== Isocitrate dehydrogenase (Fjoh_2181) in Flavobacterium johnsoniae [A5FHV4] ==

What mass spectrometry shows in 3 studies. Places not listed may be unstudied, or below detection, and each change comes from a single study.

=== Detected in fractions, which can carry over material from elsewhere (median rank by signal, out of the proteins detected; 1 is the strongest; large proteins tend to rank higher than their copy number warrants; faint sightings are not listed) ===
- cultured cells, soluble fraction; rank 27 of 2400 (1 study)
- cultured cells, outer membrane; rank 150 of 1800 (1 study)
- cultured cells, membranes; rank 180 of 1700 (2 studies, 140 to 220)